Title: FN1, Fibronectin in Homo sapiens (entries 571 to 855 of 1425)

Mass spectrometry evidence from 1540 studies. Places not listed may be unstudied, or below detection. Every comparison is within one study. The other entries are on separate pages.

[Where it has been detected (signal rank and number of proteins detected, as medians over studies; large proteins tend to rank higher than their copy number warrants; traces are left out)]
- HGEK-16 gingival keratinocytes | #1600 of 3100 (1 study)
- RD cells (Homo sapiens with Enterovirus A71) | #1500 of 2600 (1 study)
- HGEK-16 gingival keratinocytes (Homo sapiens with Aggregatibacter actinomycetemcomitans) | #1600 of 3300 (1 study)
- SCC-25 cells | #1600 of 3300 (1 study)
- NIH:OVCAR-3 cells | #2000 of 4900 (1 study)
- brainstem organoids | #1600 of 3000 (1 study)
- K562 cells | #2400 of 6600 (10 studies, middle half 2000 to 3300)
- EA.hy926 cells | #2600 of 7900 (2 studies, 1200 to 4000)
- 22Rv1 cells | #1900 of 4200 (2 studies, 1400 to 2400)
- cerebellum | #1800 of 3700 (2 studies, 1400 to 2200)
- brainstem | #1900 of 4000 (1 study)
- induced pluripotent stem cells | #2500 of 7100 (7 studies, 500 to 5300)
- entorhinal cortex | #2100 of 4800 (1 study)
- pancreatic stellate cells | #1600 of 2600 (2 studies, 490 to 2600)
- H460 cells | #2100 of 4800 (2 studies, 490 to 3700)
- ES-2 cells | #2100 of 4800 (1 study)
- conventional CD4+ T cells | #1700 of 3000 (1 study)
- MCF10A cells | #2300 of 5400 (4 studies, 1200 to 3300)
- T-REx-293 cells | #3000 of 8900 (1 study)
- A549 cells (Homo sapiens with Influenza A virus) | #2900 of 8600 (3 studies, 1800 to 5600)
- SCC61 cells | #1800 of 3300 (1 study)
- HCT116 cells | #2900 of 8300 (5 studies, 370 to 5100)
- motor cortex | #1800 of 3000 (1 study)
- NT2-D1 cells | #2200 of 4800 (1 study)
- CD3+ T cells | #1800 of 3100 (1 study)
- HGEK-16 gingival keratinocytes (Homo sapiens with Aggregatibacter aphrophilus) | #1900 of 3300 (1 study)
- TT cells | #2900 of 8100 (1 study)
- THP-1 cells (Homo sapiens with Semliki Forest virus) | #2300 of 4900 (1 study)
- JSQ-3 cells | #1900 of 3300 (1 study)
- SK-MEL-2 cells | #2700 of 6600 (1 study)
- UPMM2 cells | #1800 of 3000 (1 study)
- enteroids | #2700 of 6300 (1 study)
- 2102Ep cells | #1900 of 3200 (1 study)
- RKO cells | #2400 of 4900 (2 studies, 1800 to 2900)
- A375 cells | #2700 of 6100 (4 studies, 470 to 3700)
- MEL202 R625G-DEG cells | #3000 of 7900 (1 study)
- GAMG cells | #2900 of 7000 (2 studies, 2000 to 3700)
- pluripotent stem cells | #2600 of 5600 (1 study)
- A549-hACE2 cells (Homo sapiens with Severe acute respiratory syndrome coronavirus 2) | #2800 of 6700 (1 study)
- HPDE cells | #1700 of 2500 (1 study)
- colon organoids | #2600 of 5400 (2 studies, 2100 to 3000)
- skin tumor | #2800 of 6500 (1 study)
- HLE-B3 cells | #2400 of 4600 (1 study)
- SW620 cells | #3000 of 7200 (1 study)
- NCI-H929 cells | #3300 of 8500 (1 study)
- PEO1 cells | #2800 of 6300 (1 study)
- epithelial cells | #1900 of 2900 (1 study)
- neutrophils | #2200 of 4000 (2 studies, 1000 to 3500)
- PC-3 cells | #3000 of 6900 (7 studies, 190 to 3600)
- adipose tissue mast cells | #1900 of 3000 (1 study)
- T cells | #2400 of 4600 (2 studies, 1800 to 3100)
- HGEK-16 gingival keratinocytes (Homo sapiens with Aggregatibacter aphrophilus with Aggregatibacter actinomycetemcomitans) | #2100 of 3300 (1 study)
- memory T cells | #2700 of 5500 (1 study)
- MelJuSo cells | #3000 of 6700 (1 study)
- A549-hACE2 cells | #3000 of 6700 (1 study)
- H441 cells | #3200 of 7700 (2 studies, 2100 to 4400)
- LS174T cells | #2900 of 6000 (1 study)
- HEL cells | #2700 of 5500 (1 study)
- substantia nigra | #2700 of 5000 (2 studies, 2100 to 3200)
- trophectoderm-like cells | #3500 of 8600 (1 study)
- HT-29 cells | #3300 of 7500 (3 studies, 3100 to 3600)
- regulatory T cells | #2200 of 3100 (1 study)
- UPMD2 cells | #2200 of 3200 (1 study)
- DLD-1 cells | #2600 of 4600 (3 studies, 1100 to 4900)
- HaCaT cells | #3700 of 9000 (2 studies, 2200 to 5200)
- LS180 cells | #4100 of 11000 (1 study)
- KG-1 cells | #3100 of 6000 (1 study)
- bladder cancer cell lines | #2800 of 4900 (1 study)
- frontal cortex | #3000 of 5500 (2 studies, 2400 to 3600)
- SW480 and SW620 cells | #2400 of 3700 (1 study)
- iPSC-derived cardiomyocyte differentiation culture | #2700 of 4400 (1 study)
- microglia | #3500 of 7200 (1 study)
- temporal cortex | #3000 of 5300 (1 study)
- LPS141 cells | #3400 of 6600 (1 study)
- RC-K8 cells | #3700 of 7800 (1 study)
- SKOV3-IP1 cells | #3300 of 6300 (1 study)
- UM-UC-3 cells | #3000 of 5200 (1 study)
- mammary xenograft tumor (Homo sapiens with Mus musculus) | #3800 of 8100 (1 study)
- OECM-1 cells | #3500 of 6700 (1 study)
- BLM cells | #3800 of 7700 (1 study)
- HEK293T cells | #3700 of 7300 (9 studies, middle half 2800 to 4200)
- HEK293 cells | #3800 of 7700 (11 studies, middle half 3000 to 4100)
- blastocyst | #3300 of 5800 (1 study)
- LM2 cells | #3800 of 7400 (1 study)
- MOLT-4 cells | #3500 of 6100 (1 study)
- U251 cells | #3300 of 5400 (1 study)
- SK-MEL-147 cells | #4100 of 8000 (1 study)
- SW1463 cells | #4300 of 8600 (1 study)
- A431 cells | #4100 of 8000 (2 studies, 2800 to 5400)
- A549 cells (Homo sapiens with Influenza B virus) | #3400 of 5300 (1 study)
- OVSAHO cells | #3300 of 5000 (1 study)
- IGROV1 cells | #3400 of 5200 (1 study)
- NCI-H660 cells | #4700 of 9500 (1 study)
- OV231 cells | #4100 of 7200 (1 study)
- MFM223 and MDA-MB-231 cells | #4000 of 6900 (1 study)
- MM.1S cells | #3500 of 5400 (1 study)
- bone marrow plasma cells | #3700 of 5900 (1 study)
- LNCaP AI cells | #4000 of 6700 (1 study)
- BT-474 cells | #4100 of 7300 (2 studies, 2500 to 5700)
- PLB-985 cells | #3700 of 5900 (1 study)
- Capan-2 cells | #3400 of 4900 (1 study)
- MDA-MB-468 cells | #4000 of 6700 (3 studies, 960 to 4200)
- NCI-H292 cells | #3800 of 6000 (1 study)
- iPSC-derived neurons | #4500 of 8100 (3 studies, 1100 to 5200)
- A2780 cells | #4000 of 6300 (2 studies, 2800 to 5200)
- HPAC cells | #3900 of 6100 (1 study)
- OVCAR-3 cells | #4700 of 8700 (2 studies, 4600 to 4800)
- QBI-293 cells | #4300 of 7000 (1 study)
- TEX cells | #4300 of 6800 (1 study)
- PSN1 cells | #5000 of 8900 (1 study)
- KM12SM cells | #4300 of 6700 (1 study)
- NCI-H1975 cells | #4700 of 7900 (1 study)
- leukemic stem/progenitor cells | #4900 of 7800 (1 study)
- MCF7 and T47D cells | #4800 of 7400 (1 study)
- mobilized peripheral blood CD34+ cells | #5100 of 8300 (1 study)
- MIA PaCa-2 cells | #4600 of 6800 (3 studies, 1400 to 5100)
- HMy2.C1R cells | #5000 of 7700 (1 study)
- BE(2)-C cells | #5100 of 7400 (1 study)

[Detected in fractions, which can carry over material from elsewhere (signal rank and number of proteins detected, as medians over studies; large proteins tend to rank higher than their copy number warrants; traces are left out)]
- iPSC-derived cardiac fibroblast matrix, decellularized extracellular matrix | #1 of 5700 (1 study)
- LNCaP cells, extracellular vesicles | #1 of 3800 (1 study)
- ASC52telo cells, extracellular vesicles | #1 of 3700 (1 study)
- HUVEC, extracellular matrix deposit | #1 of 1700 (1 study)
- A549 cells, culture medium | #1 of 1400 (3 studies, 1 to 31)
- HBEC34-KT cells, culture medium | #1 of 1400 (1 study)
- RPE-1 cells, cell-derived extracellular matrix | #1 of 1200 (1 study)
- breast fibroblasts, extracellular vesicles | #1 of 1100 (1 study)
- 1411H cells, culture medium | #1 of 990 (1 study)
- amniotic mesenchymal stem cells, culture medium | #1 of 970 (1 study)
- mesenchymal stem cells, culture medium | #1 of 950 (1 study)
- adipose-derived mesenchymal stromal cells, culture medium | #1 of 870 (4 studies, 1 to 37)
- bone marrow mesenchymal stem cells, culture medium | #1 of 760 (2 studies)
- N/TERT keratinocytes, culture medium | #1 of 740 (1 study)
- adipose-derived stem cells, culture medium | #1 of 700 (1 study)
- mesenchymal stromal cells, extracellular vesicles | #2 of 2200 (1 study)
- HPDE H6c7 cells, culture medium | #1 of 510 (1 study)
- blood vessel organoids, secretome | #1 of 510 (1 study)
- vascular smooth muscle cells, extracellular matrix | #1 of 480 (1 study)
- HS-5 cells, culture medium | #2 of 1900 (1 study)
- articular cartilage explants, culture medium | #1 of 460 (1 study)
- HBEC3-KT cells, culture medium | #1 of 460 (1 study)
- osteochondral explant culture medium, culture medium | #1 of 450 (1 study)
- cancer-associated fibroblasts, culture medium | #1 of 440 (1 study)
- Caco-2 cells, extracellular vesicles | #2 of 1700 (1 study)
- IGR37 cells, insoluble secretome fraction | #1 of 420 (1 study)
- iPSC-derived cardiomyocytes, culture medium | #2 of 1500 (1 study)
- LAPC-4 cells, extracellular vesicles | #4 of 5600 (1 study)
- dermal fibroblasts, extracellular matrix | #2 of 1400 (1 study)
- 3D bone model, culture medium | #3 of 2300 (1 study)
- fibroblasts, culture medium | #2 of 510 (2 studies, 1 to 2)
- amniotic epithelial cells, culture medium | #2 of 890 (1 study)
- keratinocytes, culture medium | #2 of 1400 (2 studies, 1 to 4)
- lung fibroblasts, extracellular matrix | #2 of 850 (1 study)
- MIHA cells, extracellular vesicles | #3 of 1800 (1 study)
- LN-229 cells, culture medium | #1 of 200 (1 study)
- HUVEC, culture medium | #4 of 3100 (1 study)
- mesenchymal progenitors, culture medium | #1 of 190 (1 study)
- bone marrow mesenchymal stromal cells, culture medium | #2 of 1100 (2 studies, 1 to 4)
- cardiac fibroblasts, culture medium | #1 of 160 (1 study)
- engineered vascular tissue, ECM-enriched extract (guanidine) | #7 of 7800 (1 study)
- mesenchymal stromal cells, culture medium | #1 of 150 (1 study)
- dental pulp stem cells, culture medium | #4 of 2300 (1 study)
- hTERT-RPE1 cells, culture medium | #2 of 540 (1 study)
- pancreatic stellate cells, culture medium | #4 of 2100 (1 study)
- cancer-associated myofibroblasts, culture medium | #3 of 1000 (1 study)
- T98G cells, culture medium | #2 of 450 (1 study)
- amniotic fluid, depleted of abundant proteins (Homo sapiens with Human cytomegalovirus) | #3 of 960 (1 study)
- fibroblasts, nucleus (Homo sapiens with Murine respirovirus) | #8 of 6600 (1 study)
- fibroblasts, nucleus | #8 of 6600 (1 study)
- amniotic fluid, extracellular vesicles | #6 of 3400 (3 studies, 1 to 87)
- 16HBE14o- cells, extracellular vesicles | #3 of 830 (1 study)
- endometrial stromal cells, culture medium | #2 of 340 (2 studies, 1 to 3)
- MDA-MB-231 cells, culture medium | #6 of 2300 (4 studies, 1 to 63)
- aorta, anion exchange early peak | #4 of 1200 (1 study)
- Caco-2 cells, culture medium | #6 of 2100 (2 studies, 1 to 10)
- IMR-90 cells, culture medium | #2 of 270 (1 study)
- RPE-1 cells, culture medium | #2 of 270 (2 studies, 1 to 3)
- adipocytes, culture medium | #5 of 1600 (1 study)
- trophectoderm stem cells, cell surface | #4 of 1000 (1 study)
- U2OS cells, SDS-insoluble fraction | #4 of 1000 (1 study)
- dermal fibroblasts, culture medium | #3 of 540 (3 studies, 1 to 28)
- stem cells from human exfoliated deciduous teeth, culture medium | #6 of 2100 (1 study)
- aorta, heparin cation exchange peak | #6 of 1900 (1 study)
- HEp3 xenograft tumor, extracellular matrix (Homo sapiens with Mus musculus) | #2 of 180 (1 study)
- brain microvascular endothelial cells, extracellular vesicles | #6 of 1500 (3 studies, 4 to 6)
- blood serum, pH 11 detergent phase fraction | #2 of 160 (1 study)
- nasal epithelial cells, mucus | #10 of 4000 (1 study)
- Huh7 cells, culture medium | #6 of 1400 (1 study)
- glioma cells, extracellular vesicles | #5 of 980 (1 study)
- myotubes, culture medium | #8 of 2500 (1 study)
- placental mesenchymal stromal cells, extracellular vesicles | #5 of 880 (1 study)
- HCC4011 cells, culture medium | #5 of 850 (1 study)
- breast, extracellular matrix | #4 of 540 (1 study)
- placenta, extracellular matrix | #6 of 1100 (1 study)
- aorta, anion exchange late peak | #7 of 1200 (1 study)
- WI-26 fibroblasts, culture medium | #10 of 2000 (1 study)
- cerebrospinal fluid, extracellular vesicles | #6 of 680 (2 studies, 5 to 7)
- bronchial epithelial cells, mucus | #15 of 4000 (1 study)
- adipose-derived mesenchymal stem cells, culture medium | #4 of 270 (1 study)
- AC16 cells, extracellular vesicles | #11 of 2000 (1 study)
- fibroblasts, organelles (Homo sapiens with Murine respirovirus) | #22 of 6700 (1 study)
- fibroblasts, organelles | #22 of 6700 (1 study)
- IMR-90 cells, lysosomes | #10 of 1300 (1 study)
- atherosclerotic plaque, culture medium | #6 of 470 (1 study)
- H1975 cells, culture medium | #8 of 920 (2 studies, 3 to 14)
- PC-9 cells, culture medium | #3 of 110 (1 study)
- 3D airway model, culture medium | #2 of 48 (1 study)
- cardiac progenitor cells, extracellular vesicles | #10 of 960 (2 studies, 2 to 17)
- aorta, whole extract | #11 of 1200 (1 study)
- H3255 cells, culture medium | #10 of 840 (1 study)
- MDA-MB-231 cells, exosomes | #8 of 530 (1 study)
- H2228 cells, culture medium | #13 of 1300 (1 study)
- pericardial fluid, depleted of abundant proteins | #7 of 380 (1 study)
- MHCCLM3 cells, extracellular vesicles | #14 of 1500 (1 study)
- Wharton's jelly mesenchymal stem cells, culture medium | #4 of 120 (1 study)
- leukocyte- and platelet-rich fibrin, culture medium | #11 of 900 (1 study)
- aortic valve, core matrisome extract | #10 of 740 (1 study)
- HEK293T cells, extracellular vesicles | #18 of 2300 (4 studies, 2 to 39)
- MRC-5 cells, extracellular vesicles | #11 of 860 (2 studies, 1 to 21)
- IMR-90 cells, insoluble fraction | #32 of 7300 (1 study)
- HepaRG cells, culture medium | #6 of 260 (1 study)
- MHCC97L cells, extracellular vesicles | #15 of 1500 (1 study)
- vascular smooth muscle cells, extracellular vesicles | #19 of 2300 (2 studies, 2 to 36)
- engineered vascular tissue, soluble extract | #36 of 8100 (1 study)
- H1650 cells, culture medium | #11 of 730 (1 study)
- PC-3 cells, extracellular vesicles | #13 of 1000 (3 studies, 7 to 23)
- cerebral cortex, microvessels | #33 of 6100 (1 study)
- palmar fascia, culture medium | #5 of 140 (1 study)
- glioblastoma cells, culture medium | #20 of 2300 (2 studies, 8 to 33)
- brain microvascular endothelial cells, extracellular vesicles (Homo sapiens with Escherichia coli) | #15 of 1200 (1 study)
- adipose-derived mesenchymal stem cells, extracellular vesicles | #2 of 21 (1 study)
- YTS-1 cells, extracellular vesicles | #9 of 410 (1 study)
- SW1573 cells, culture medium | #15 of 970 (1 study)
- HEK293T cells, culture medium | #19 of 1600 (1 study)
- U251 cells, culture medium | #7 of 200 (1 study)
- pancreatic cancer cells, culture medium | #18 of 1300 (1 study)
- endothelial cells, extracellular vesicles | #17 of 1100 (1 study)
- wound fluid, peptide fraction (<30 kDa filtrate) | #15 of 840 (1 study)
- omentum, extracellular matrix | #14 of 730 (1 study)
- hemodialysis filter membrane eluate, eluate | #17 of 1000 (1 study)
- blood serum, pH 7 detergent phase fraction | #7 of 170 (1 study)
- cerebral organoids, extracellular vesicles | #19 of 1300 (1 study)
- T24 cells, extracellular matrix | #16 of 880 (1 study)
- ascites, extracellular vesicles | #22 of 1600 (2 studies, 20 to 24)
- 786-O cells, extracellular vesicles | #15 of 690 (1 study)
- lung, insoluble fraction | #22 of 1400 (1 study)
- medulloblastoma cell lines, extracellular vesicles | #8 of 180 (1 study)
- trophectoderm stem cells, nanovesicles | #27 of 2100 (1 study)
- CD138+ myeloma plasma cells, cell surface | #15 of 510 (1 study)
- blood serum, polymeric IgA1 fraction | #4 of 36 (1 study)
- induced pluripotent stem cells, culture medium | #27 of 1600 (1 study)
- carotid atherosclerotic plaque, extracellular vesicles | #22 of 980 (2 studies, 20 to 23)
- brain tumor, extracellular matrix | #13 of 340 (1 study)
- breast adipose tissue, extracellular vesicles | #34 of 2300 (1 study)
- JEG-3 cells, extracellular vesicles | #29 of 1600 (1 study)
- skin fibroblasts, extracellular vesicles | #17 of 520 (1 study)
- dermis, salt-extractable matrix | #19 of 640 (1 study)
- spinal microtissues, culture medium | #22 of 830 (1 study)
- Kelly cells, culture medium | #20 of 690 (1 study)
- pancreatic stellate cells, cell surface | #32 of 1800 (1 study)
- blood serum, extracellular vesicles | #20 of 580 (2 studies, 16 to 23)
- platelets, secretome | #36 of 1900 (1 study)
- LN-18 cells, culture medium | #19 of 510 (1 study)
- blood serum, extracellular vesicles (Homo sapiens with Mycobacterium tuberculosis) | #17 of 390 (1 study)
- cerebrospinal fluid, bead-enriched fraction | #26 of 880 (1 study)
- cerebrospinal fluid, depleted of abundant proteins | #24 of 730 (4 studies, 14 to 37)
- synovial fluid, depleted of abundant proteins | #17 of 350 (1 study)
- NB-19 cells, culture medium | #25 of 750 (1 study)
- HNSCC cell lines, culture medium | #51 of 3000 (1 study)
- placenta, culture medium | #18 of 360 (1 study)
- lung microvascular endothelial cells, culture medium | #17 of 300 (1 study)
- Huh7 cells, nucleus | #66 of 4200 (1 study)
- blood serum, pH 3 detergent phase fraction | #12 of 140 (1 study)
- skin, soluble ECM extract | #27 of 700 (1 study)
- brain microvessels, microvessels | #42 of 1600 (1 study)
- metastatic melanoma tissue, extracellular vesicles | #82 of 6000 (1 study)
- blood plasma, extracellular vesicles | #27 of 650 (17 studies, middle half 6 to 51)
- ascites, depleted of abundant proteins | #22 of 420 (1 study)
- liver, low-speed pellet | #66 of 3600 (1 study)
- cerebellum, extracellular matrix | #22 of 390 (1 study)
- lung, extracellular matrix | #20 of 320 (1 study)
- Achilles tendon, interfascicular matrix | #11 of 95 (1 study)
- HCC4006 cells, culture medium | #33 of 850 (1 study)
- MOLM-14 cells, extracellular vesicles | #62 of 2800 (1 study)
- HF-TERT fibroblasts, cell surface (Homo sapiens with human cytomegalovirus) | #49 of 1700 (1 study)
- MDA-MB-231 cells, extracellular vesicles | #41 of 1200 (9 studies, middle half 26 to 79)